KCTD3 (BTB/POZ domain-containing protein KCTD3), Homo sapiens

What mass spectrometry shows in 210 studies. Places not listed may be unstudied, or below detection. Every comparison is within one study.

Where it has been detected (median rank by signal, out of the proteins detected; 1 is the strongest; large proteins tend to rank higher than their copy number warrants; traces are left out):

  NCI-H929 cells: #1700 of 8500 (1 study)
  1321N1 cells: #2800 of 11000 (1 study)
  A-498 cells: #2400 of 7400 (1 study)
  cultured breast cell line: #2400 of 6900 (1 study)
  T47D cells: #2300 of 5900 (3 studies, 1400 to 2500)
  NB1 cells: #2600 of 6700 (1 study)
  A375R cells: #2600 of 5600 (1 study)
  HT-29 cells: #3000 of 7100 (2 studies, 2700 to 3300)
  head and neck squamous cell carcinoma tumor: #3500 of 9200 (1 study)
  Flp-In 293 cells: #3200 of 7700 (1 study)
  pericytes: #3000 of 6500 (1 study)
  pericytes (Homo sapiens with Severe acute respiratory syndrome coronavirus 2): #3100 of 6500 (1 study)
  pericytes (Homo sapiens with Human immunodeficiency virus 1 with Severe acute respiratory syndrome coronavirus 2): #3200 of 6500 (1 study)
  MDA-MB-231 cells: #3300 of 7000 (9 studies, middle half 2400 to 4600)
  HEK293T cells: #3400 of 7300 (15 studies, middle half 2600 to 4700)
  MD55A3 cells: #3500 of 7700 (1 study)
  MEL202 R625G-DEG cells: #3600 of 7900 (1 study)
  cervical squamous cell carcinoma cells: #3200 of 6300 (1 study)
  Mast97 cells: #3800 of 8700 (1 study)
  KCNR cells: #3800 of 8700 (1 study)
  KM12SM cells: #3400 of 6700 (1 study)
  MCF-7 cells: #3600 of 7800 (9 studies, middle half 3000 to 4400)
  BT-549 cells: #3500 of 7000 (1 study)
  K029A cells: #3500 of 6600 (1 study)
  renal proximal tubular epithelial cells (Homo sapiens with BK polyomavirus): #3700 of 7500 (1 study)
  MCF7 and T47D cells: #3700 of 7400 (1 study)
  A375 cells: #3500 of 6500 (8 studies, middle half 2900 to 3800)
  renal proximal tubular epithelial cells: #3800 of 7500 (1 study)
  MAST109 cells: #4100 of 8700 (1 study)
  NCI-H292 cells: #3400 of 6000 (1 study)
  Flp-In T-REx 293 cells: #4100 of 8300 (1 study)
  soleus muscle: #3400 of 5800 (1 study)
  HCT116 cells: #4100 of 8300 (6 studies, 3100 to 5700)
  GSC456 glioblastoma stem cells: #3800 of 7000 (1 study)
  MDA-MB-468 cells: #4200 of 8200 (2 studies, 3800 to 4500)
  MCF10A cells: #3900 of 7200 (3 studies, 3300 to 6200)
  KBM-7 cells: #4000 of 7500 (1 study)
  SK-N-BE(2) cells: #4100 of 7600 (1 study)
  IMR-90 cells: #4000 of 7500 (1 study)
  KM12C cells: #3800 of 6800 (1 study)
  JJN-3 cells: #4300 of 8400 (1 study)
  GP2d cells: #3700 of 6200 (1 study)
  LS180 cells: #4900 of 11000 (1 study)
  BT-20 cells: #4200 of 8100 (1 study)
  NCI-H1975 cells: #4200 of 7900 (1 study)
  OPM-2 cells: #4200 of 8100 (1 study)
  Merkel cell carcinoma xenograft tumor (Homo sapiens with Mus musculus): #4900 of 11000 (1 study)
  HEK293 cells: #4200 of 7700 (16 studies, middle half 3800 to 4800)
  THP-1 cells: #3700 of 5900 (1 study)
  LM2 cells: #4200 of 7400 (1 study)
  SW620 cells: #4200 of 7300 (2 studies, 3600 to 4800)
  SH-SY5Y cells: #4700 of 9400 (5 studies, 4300 to 6600)
  VCaP cells: #4200 of 7100 (1 study)
  hTERT RPE-1 cells: #4400 of 7800 (2 studies, 4100 to 4700)
  HaCaT cells (Homo sapiens with Human alphaherpesvirus 1): #3800 of 5800 (1 study)
  glioblastoma cells: #4200 of 7200 (1 study)
  Huh7 cells (Homo sapiens with Severe acute respiratory syndrome coronavirus 2): #4400 of 7600 (1 study)
  mesenchymal stem cells: #4000 of 6300 (1 study)
  AsPC-1 cells: #4100 of 6700 (1 study)
  bone marrow mesenchymal stem cells: #4200 of 7100 (1 study)
  TIG-3 cells: #4100 of 6700 (1 study)
  U2OS cells: #4600 of 8300 (4 studies, 3600 to 6900)
  embryoid bodies: #4300 of 7200 (1 study)
  HAP1 cells: #4400 of 7400 (4 studies, 3700 to 5500)
  PC-3 cells: #4700 of 8300 (2 studies, 4400 to 5000)
  cerebral organoids: #4000 of 6100 (1 study)
  293T cells (Homo sapiens with Severe acute respiratory syndrome coronavirus 2): #4500 of 7600 (1 study)
  K562 cells: #4400 of 7500 (7 studies, 3500 to 5600)
  SW480 cells: #4400 of 7400 (2 studies, 4400 to 4500)
  293T cells: #4500 of 7600 (1 study)
  NCI-H1568 cells: #4400 of 7200 (1 study)
  HaCaT cells: #4400 of 7100 (2 studies, 3600 to 5100)
  induced pluripotent stem cells: #4600 of 7800 (8 studies, middle half 3700 to 5200)
  foreskin fibroblasts: #4500 of 7200 (1 study)
  cancer cell lines: #4500 of 7300 (1 study)
  HT-1080 cells: #4900 of 8500 (2 studies, 4400 to 5500)
  Huh7 cells: #5000 of 8700 (4 studies, 4300 to 6700)
  LNCaP cells: #5000 of 8800 (1 study)
  D283 Med cells: #5300 of 9600 (1 study)
  osteosarcoma cells: #4600 of 7100 (1 study)
  SK-MEL-28 cells: #5700 of 11000 (1 study)
  A549 cells: #4800 of 7500 (5 studies, 3000 to 5400)
  T-REx-293 cells: #5200 of 8900 (1 study)
  HEK293 Flp-In cells: #5100 of 8400 (1 study)
  embryonic stem cells: #5300 of 9300 (2 studies, 4700 to 6000)
  colon organoids: #4600 of 6800 (1 study)
  ARPE-19 cells: #5100 of 8300 (1 study)
  urothelial cells (Homo sapiens with BK polyomavirus): #4900 of 7500 (1 study)
  NCI-H2030 cells: #5000 of 7900 (1 study)
  urothelial cells: #4900 of 7500 (1 study)
  A431 cells: #5000 of 8000 (2 studies, 4800 to 5300)
  OV81.2 cells: #4800 of 7200 (1 study)
  cholangiocytes: #4900 of 7500 (1 study)
  MFM223 and MDA-MB-231 cells: #4800 of 6900 (1 study)
  giant cell tumor of bone cells: #4800 of 7000 (1 study)
  SUM159PT cells: #4900 of 7200 (1 study)
  A2780 cells: #5000 of 7300 (1 study)
  osteoblasts: #4900 of 7100 (1 study)
  SK-MEL-2 cells: #5300 of 8000 (1 study)
  cultured cancer cells: #5400 of 8300 (1 study)
  MM.1S cells: #5500 of 8300 (1 study)
  PSN1 cells: #5700 of 8900 (1 study)
  A549 cells (Homo sapiens with Influenza A virus): #5600 of 8600 (1 study)
  LS1034 cells: #5400 of 7900 (1 study)
  kidney tubular epithelial cells: #6200 of 9200 (1 study)
  prostate cancer cells: #6500 of 9600 (1 study)

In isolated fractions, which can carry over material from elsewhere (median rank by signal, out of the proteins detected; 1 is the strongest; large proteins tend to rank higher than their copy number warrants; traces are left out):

  Huh7 cells, cytoplasm: #1700 of 5700 (1 study)

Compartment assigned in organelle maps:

  cytosol, including cytoskeleton (UniProt gives cell membrane): HCC827 cells, MCF7 cells, NCI-H322 cells, U251 cells
  nucleus (UniProt gives cell membrane): CFBE41o- cells

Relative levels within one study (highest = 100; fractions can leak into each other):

  thyroid cancer cells 100, autonomic ganglia cancer cell lines 91, kidney cancer cell lines 63, biliary tract cancer cell lines 62, down to haematopoietic and lymphoid cancer cell lines 33
  T47D cells 100, SUM149PT cells 51, MDA-MB-157 cells 41, HCC1143 cells 35, down to CAL-51 cells 27
  697 cells 100, SUP-B15 cells 90, RCH-ACV cells 72, SEM cells 63, down to CCRF-HSB-2 cells 17
  fractions of HEK293T cells: microsomes 100, whole 92, REEP5-positive ER membrane vesicles 57

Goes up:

  BRG1 knockout after 8 months vs early time point — human HCT116 colorectal cancer cells — 1.4-fold (n=2)
  MLN4924 (2 µM, 6 h) vs DMSO — human HEK293T cells — 2-fold (n=3)
  MLN4924 (2 µM, 24 h) vs DMSO — human HEK293T cells — 2.7-fold (n=3)
  MLN4924 vs DMSO in cysteine-free medium — human HEK293T cells — 1.6-fold (n=4)
  MG132 (from 2 h after infection) vs no MG132, in vaccinia virus infection at 12 h — human HFFF-TERT fibroblasts — 1.6-fold (n=3)
  chronic BRAF-inhibitor resistant vs parental, both DMSO-treated — human K029A melanoma cells — 1.8-fold (n=3)
  hepatocellular carcinoma tumor vs adjacent non-tumor tissue — liver tissue from patients with hepatocellular carcinoma — 1.9-fold (n=124)
  10 nM R1881 vs ethanol vehicle — human LNCaP cells grown in charcoal-stripped serum medium — 1.9-fold (n=3)
  MDA-MB-231 triple-negative breast cancer cells vs non-tumorigenic MCF-10A cells — human MDA-MB-231 breast cancer cells vs human MCF-10A breast epithelial cells — 2.8-fold (n=9)
  3 nM carfilzomib (16 h) vs DMSO — human OPM2 multiple myeloma cells — 1.3-fold (n=3)
  5 uM brequinar (24 h) vs DMSO — human PaTu-8902 pancreatic cancer cells — 1.4-fold (n=3)
  1 nM R1881 for 14 h vs DMSO — human VCaP prostate cancer cells after 2 days in hormone-deprived medium — 2.5-fold (n=3)

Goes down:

  vemurafenib (24 h) vs untreated — human A375 melanoma cells — 1.7-fold (n=3)
  bleomycin (60 ug/mL, 72 h) vs DMSO control — human A549 lung adenocarcinoma cells — 1.6-fold (n=5)
  SARS-CoV-2 infection (24 h) vs uninfected — human A549-ACE2 cells — 1.4-fold (n=2)
  BT-549 triple-negative breast cancer cells vs non-tumorigenic MCF-10A cells — human BT-549 breast cancer cells vs human MCF-10A breast epithelial cells — 2.2-fold (n=9)
  cortical organoids (IDMA medium) vs undifferentiated iPSCs — 10-week cortical organoids differentiated from human induced pluripotent stem cells vs human induced pluripotent stem cells (UCLiOO017-A-1 line) — 5-fold (n=3)
  embryoid bodies vs iPSCs — embryoid bodies differentiated from human hi12 iPSCs vs human hi12 induced pluripotent stem cells — 1.7-fold (n=3)
  embryoid body differentiation vs undifferentiated stem cells — embryoid bodies differentiated from human H9 embryonic stem cells vs human H9 embryonic stem cells — 1.4-fold (n=3)
  embryoid body differentiation vs undifferentiated stem cells — embryoid bodies differentiated from human HS980 embryonic stem cells vs human HS980 embryonic stem cells — 1.5-fold (n=3)
  auxin-induced UPF1 depletion (24 h) vs DMSO — human HCT116 cells with auxin-inducible degron-tagged UPF1 — 1.5-fold (n=4)
  doxycycline induction of GFP-TDP-43 wild type vs uninduced — human HEK-293 cells with a doxycycline-inducible GFP-TDP-43 wild type transgene — 1.7-fold (n=4)
  BI03058451 (1 µM, 24 h) vs DMSO — human HEK293 cells — 2.2-fold (n=3)
  cycloheximide (100 µg/ml, 24 h) vs DMSO — human HEK293 cells — 1.7-fold (n=3)
  CC-885 (1 µM, 24 h) vs DMSO — human HEK293 cells — 1.6-fold (n=3)
  hypoxia (1% O2, 1 week) vs normoxia (21% O2) — human HEK293 wild-type cells — 2.4-fold (n=3)
  chronic heat stress 39 °C for 1 day vs 37 °C, Hsp90α knockout — human HEK293T cells — 1.6-fold (n=3)
  chronic heat stress 39 °C for 4 days vs 37 °C, Hsp90α knockout — human HEK293T cells — 1.8-fold (n=3)
  chronic heat stress 39 °C for 1 day vs 37 °C, Hsp90β knockout — human HEK293T cells — 1.6-fold (n=3)
  chronic heat stress 39 °C for 4 days vs 37 °C, Hsp90β knockout — human HEK293T cells — 2-fold (n=3)
  PHD2 and GSTP1 double knockout vs control — human HT29 colorectal cancer cells — 1.8-fold (n=3)
  MERS-CoV infection (24 h) vs mock — human Huh7 hepatoma cells — 1.5-fold (n=3)
  10 mM FAC with copper vs untreated — human Huh7 hepatoma cells — 1.5-fold (n=4)
  Zika virus infection vs mock, in empty-vector control cells — human Huh7.5 hepatoma cells transduced with lentivirus — 7-fold (n=4)
  dengue virus 2 infection vs mock, in empty-vector control cells — human Huh7.5 hepatoma cells transduced with lentivirus — 6-fold (n=5)
  Ngn2-induced neurons (18 days) vs hiPSCs — human hiPSC-derived Ngn2-induced neurons vs human hiPSCs — 4.6-fold (n=2)
  day 2 vs day 0 of neuronal differentiation — H9 human embryonic stem cells differentiating into induced neurons by NGN2 induction — 1.7-fold (n=2)
  day 4 vs day 0 of neuronal differentiation — H9 human embryonic stem cells differentiating into induced neurons by NGN2 induction — 1.8-fold (n=2)
  day 6 vs day 0 of neuronal differentiation — H9 human embryonic stem cells differentiating into induced neurons by NGN2 induction — 1.9-fold (n=2)
  day 8 vs day 0 of neuronal differentiation — H9 human embryonic stem cells differentiating into induced neurons by NGN2 induction — 2-fold (n=2); this study has 2 more such comparisons
  day 7 of neuronal induction vs undifferentiated iPSCs — human iPSC-derived cells carrying doxycycline-inducible NGN2, cultured feeder-free — 1.9-fold (n=3)
  day 14 of neuronal induction vs undifferentiated iPSCs — human iPSC-derived cells carrying doxycycline-inducible NGN2, cultured feeder-free — 2.4-fold (n=3)
  day 3 of neuronal differentiation vs undifferentiated iPSCs — human KOLF2.1J iPSCs differentiated into neurons in culture — 4.4-fold (n=5)
  day 4 of differentiation vs day 0 iPSCs — human Ff-I01 iPSCs differentiated into hepatocyte-like cells in 2D culture — 2.2-fold (n=2)
  day 7 of differentiation vs day 0 iPSCs — human Ff-I01 iPSCs differentiated into hepatocyte-like cells in 2D culture — 2-fold (n=3)
  day 9 of differentiation vs day 0 iPSCs — human Ff-I01 iPSCs differentiated into hepatocyte-like cells in 2D culture — 2-fold (n=3)
  day 11 of differentiation vs day 0 iPSCs — human Ff-I01 iPSCs differentiated into hepatocyte-like cells in 2D culture — 1.9-fold (n=3); this study has 2 more such comparisons
  differentiation day 1 (24 h) vs proliferating myoblasts (day -1) — immortalized human KM155C25 skeletal muscle satellite cells — 1.3-fold (n=3)
  differentiation day 4 (96 h) vs proliferating myoblasts (day -1) — immortalized human KM155C25 skeletal muscle satellite cells — 1.3-fold (n=3)
  compound T (48 h) vs DMSO — human LNCaP cells — 2.6-fold (n=3)
  long-term estrogen-deprived (LTED) vs parental, both serum-starved and unstimulated — human MCF7 breast cancer cells — 2.4-fold (n=3)
  tamoxifen-resistant (TAMR) vs parental, both serum-starved and unstimulated — human MCF7 breast cancer cells — 2.8-fold (n=3)
  long-term estrogen-deprived (LTED) cells in their own estrogen-free medium vs parental cells in normal medium — human MCF7 breast cancer cells — 2.2-fold (n=3)
  tamoxifen-resistant (TAMR) cells with 4-hydroxytamoxifen vs parental cells in normal medium — human MCF7 breast cancer cells — 1.6-fold (n=3)
  long-term estrogen deprivation vs parental regular medium — human MCF7 breast cancer cells — 2.4-fold (n=3)
  doxycycline-induced CDS2 knockout vs DMSO vehicle — human OMM2.5 uveal melanoma cells expressing Cas9 with a doxycycline-inducible CDS2 sgRNA — 1.6-fold (n=3)
  sotorasib (5 days) vs DMSO — human pancreatic ductal adenocarcinoma cells — 2.6-fold (n=3)
  day 59 duct-like organoids vs day 13 pancreatic progenitors — pancreatic cells differentiated in vitro from human embryonic stem cell line HUES8 — 1.4-fold (n=3)
  500 nM brequinar (7 days) vs DMSO — human PaTu-8902 pancreatic cancer cells — 1.4-fold (n=3)
  5 uM brequinar (7 days) vs DMSO — human PaTu-8902 pancreatic cancer cells — 2.1-fold (n=3)
  5 uM brequinar (24 h) vs DMSO — human PaTu-8988T pancreatic cancer cells — 1.4-fold (n=3)
  palbociclib alone (enlarged) vs palbociclib plus Torin1 for 6 days — human RPE1 cells arrested in G1 with palbociclib — 1.3-fold (n=3)
  CTCF degradation by IAA (24 h) vs untreated — human SEM B-cell acute lymphoblastic leukemia cells carrying an auxin-inducible degron on CTCF — 1.3-fold (n=3)
  CTCF degradation by IAA (48 h) vs untreated — human SEM B-cell acute lymphoblastic leukemia cells carrying an auxin-inducible degron on CTCF — 1.4-fold (n=3)
  differentiation for 10 days vs undifferentiated, wild type — human SH-SY5Y neuroblastoma cells — 1.9-fold (n=3)
  MVA infection (12 h) vs mock-infected (12 h) — PMA-differentiated human THP-1 macrophages — 1.4-fold (n=2)
  temozolomide for 3 days vs untreated — human U251 glioblastoma cells under continuous temozolomide treatment — 1.7-fold (n=5)
  temozolomide for 6 days vs untreated — human U251 glioblastoma cells under continuous temozolomide treatment — 2-fold (n=5)
  aging vs control — human WI-38 fibroblast cells — 2.6-fold

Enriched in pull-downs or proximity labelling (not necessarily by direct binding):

  FLAG-SPSB1 pull-down vs empty vector pull-down — anti-FLAG pull-downs from human 293FT cells — quantified only in SPSB1 bait (n=4)
  RAF1 catalytic domain-TurboID vs GFP-TurboID, both in full medium — streptavidin pull-downs of biotinylated proteins from human cells with doxycycline-inducible TurboID fusions — 2.3-fold (n=3)
  GFP-NRBP1 pull-down vs wild-type cells (no GFP), untreated — anti-GFP pull-downs from human HEK293 cells — 3.5-fold (n=5, technical repeats)
  GFP-NRBP1 pull-down vs wild-type cells (no GFP), both treated with 0.5 M sorbitol for 30 min — anti-GFP pull-downs from human HEK293 cells — 2.9-fold (n=5, technical repeats)
  EGFP-MAST1 truncation mast27 pull-down vs EGFP alone — GFP-Trap pull-downs from human HEK293 cells overexpressing EGFP-tagged constructs — 600-fold (n=3)
  EGFP-MAST1 truncation mast116 pull-down vs EGFP alone — GFP-Trap pull-downs from human HEK293 cells overexpressing EGFP-tagged constructs — 530-fold (n=3)
  EGFP-MAST1 truncation mast168 pull-down vs EGFP alone — GFP-Trap pull-downs from human HEK293 cells overexpressing EGFP-tagged constructs — 470-fold (n=3)
  anti-CCT3 IP vs mock IgG IP, nuclear fraction — pull-downs from the nuclear fraction of DSP-crosslinked human HEK293-F cells — quantified only in nucleus CCT3 (n=4)
  FLAG-SCRIB pull-down vs control pull-down — anti-FLAG pull-downs from human HEK293T cells — 4900-fold (n=9)
  ubiquitin pull-down vs empty beads — Strep-Tactin pull-downs from human HEK293T cell lysate — 7.6-fold (n=3)
  PSMA4-BirA* pull-down vs BirA* alone — streptavidin pull-downs from human HEK293T (Flp-In T-REx 293) cells with tetracycline-induced expression of the biotin ligase BirA*, grown with biotin — 2.6-fold (n=4)
  TurboID::SQSTM1 pull-down vs TurboID alone — streptavidin pull-downs of biotinylated proteins from human HEK-293T cells transduced with lentiviral constructs — 3.1-fold (n=4)
  AS25 monobody pull-down vs HA4 Y87A control monobody pull-down — streptavidin pull-downs with biotinylated monobodies from human K562 cell lysate — quantified only in AS25 (n=3)

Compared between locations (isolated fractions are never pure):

  late vs early endosomes, infected without amphotericin B — Homo sapiens A549 cells — 3.7-fold lower (n=3)
  milk fat globule membrane fraction vs intact milk fat globules — washed milk fat globules from human breast milk — 4.6-fold higher (n=12)
  fibroblasts vs iPSCs — Homo sapiens — 1.7-fold lower (n=3)

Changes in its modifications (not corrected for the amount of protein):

  S604 phosphorylation (Q9Y597): copanlisib plus subasumstat (24 h) vs vehicle control (24 h) — human pancreatic ductal adenocarcinoma cells — 1.6-fold lower (n=3)
  S653 phosphorylation (Q9Y597): glucagon vs vehicle — human hepatocellular carcinoma cells, phosphopeptide-enriched — 2-fold lower (n=4)
  S664 phosphorylation (Q9Y597): Salmonella infection (30 min) vs uninfected — human HCT116 cells — 2-fold higher (n=3)
  S664 phosphorylation (Q9Y597): Salmonella infection (2 h) vs uninfected — human HCT116 cells — 1.6-fold higher (n=3)
  S664 phosphorylation (Q9Y597): 10% serum (10 min) vs untreated — human ML-1 cells — 1.8-fold higher (n=4)
  S664 phosphorylation (Q9Y597): DYRK1B-SFB overexpression (doxycycline, 36 h) vs DYRK1B control line — human RPE1 epithelial cells — 2-fold lower (n=2)
  S664 phosphorylation (Q9Y597): 2 µM rosiglitazone vs solvent control — differentiated human SGBS adipocytes at day 12 — 1.6-fold higher (n=4)
  S664 phosphorylation (Q9Y597): differentiated adipocytes (solvent) vs preadipocytes — differentiated human SGBS adipocytes at day 12 vs human SGBS preadipocytes — 3-fold higher (n=4)
  S711 phosphorylation (Q9Y597): hypoxia and glucose deprivation vs normoxia and glucose-replete — human 5637 bladder cancer cells — 2.9-fold lower (n=3)
  S711 phosphorylation (Q9Y597): 30 min anti-IgM stimulation vs unstimulated, both with DMSO solvent — human BL-2 Burkitt lymphoma cells — 2.1-fold higher (n=2)
  S711 phosphorylation (Q9Y597): VEGFA (15 min) vs untreated — human coronary artery endothelial cells in culture — 2.3-fold lower (n=4)
  S711 phosphorylation (Q9Y597): 10% serum (10 min) vs untreated — human HaCaT cells — 1.9-fold lower (n=4)
  S711 phosphorylation (Q9Y597): long-term estrogen-deprived (LTED) vs parental, both serum-starved and unstimulated — human MCF7 breast cancer cells — 8.3-fold lower (n=3)
  S711 phosphorylation (Q9Y597): cisplatin for 24 h vs untreated, V5-CT45 cells — human OVCAR5 ovarian cancer cells — quantified only in CT45 cisplatin 24h (n=4)
  S711 phosphorylation (Q9Y597): copanlisib (24 h) vs vehicle control (24 h) — human pancreatic ductal adenocarcinoma cells — 1.9-fold lower (n=3)
  S711 phosphorylation (Q9Y597): copanlisib plus subasumstat (24 h) vs vehicle control (24 h) — human pancreatic ductal adenocarcinoma cells — 1.8-fold lower (n=3)
  S711 phosphorylation (Q9Y597): DYRK1B-SFB overexpression (doxycycline, 36 h) vs DYRK1B control line — human RPE1 epithelial cells — 1.5-fold higher (n=2)
  S711 phosphorylation (Q9Y597): DYRK1A(WT)-SFB overexpression vs parental — human RPE-1 retinal pigment epithelial cells — 2.2-fold higher (n=4)
  S711 phosphorylation (Q9Y597): kinase-dead DYRK1A(K188R)-SFB vs wild-type DYRK1A-SFB overexpression — human RPE-1 retinal pigment epithelial cells — 2.3-fold lower (n=4)
  S711 phosphorylation (Q9Y597): 4 days vs 0 min of differentiation — human pluripotent stem cells differentiating into cerebral organoids — 1.4-fold lower (n=4)
  S711 phosphorylation (Q9Y597): 8 days vs 0 min of differentiation — human pluripotent stem cells differentiating into cerebral organoids — 1.3-fold lower (n=4)
  S793 phosphorylation (Q9Y597): 10% serum (10 min) vs untreated — human cardiac myocytes (HCM) in culture — 3.2-fold higher (n=4)
  S793 phosphorylation (Q9Y597): 500 nM HSND80 (24 h) vs DMSO — human MDA-MB-231 breast cancer cells — 2-fold lower (n=4)
  S806 phosphorylation (Q9Y597): DYRK1B-SFB overexpression (doxycycline, 36 h) vs DYRK1B control line — human RPE1 epithelial cells — 1.6-fold higher (n=2)
  S808 phosphorylation (Q9Y597): DYRK1A(WT)-SFB overexpression vs parental — human RPE-1 retinal pigment epithelial cells — 1.7-fold higher (n=4)
  S809 phosphorylation (Q9Y597): vvDD-IL2 vaccinia virus infection vs mock — human PANC-1 pancreatic carcinoma cells — 1.3-fold higher (n=4)
  T662 phosphorylation (Q9Y597): DYRK1B-SFB overexpression (doxycycline, 36 h) vs DYRK1B control line — human RPE1 epithelial cells — 1.6-fold higher (n=2)